== Aedes aegypti 5578918 (Sorting nexin) [A0A1S4F5L1] ==

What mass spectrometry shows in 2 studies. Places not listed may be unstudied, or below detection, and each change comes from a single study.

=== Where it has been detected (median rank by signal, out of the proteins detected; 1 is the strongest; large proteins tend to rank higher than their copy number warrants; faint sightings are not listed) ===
testis (Aedes aegypti with Wolbachia pipientis)	#540 of 2400 (1 study)
Aag-2 cells	#600 of 1400 (1 study)
Aag-2 cells (Aedes aegypti with Chikungunya virus)	#580 of 1300 (1 study)

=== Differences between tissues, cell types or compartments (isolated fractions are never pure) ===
Aedes aegypti; early embryo vs testis: quantified only in testis (n=3)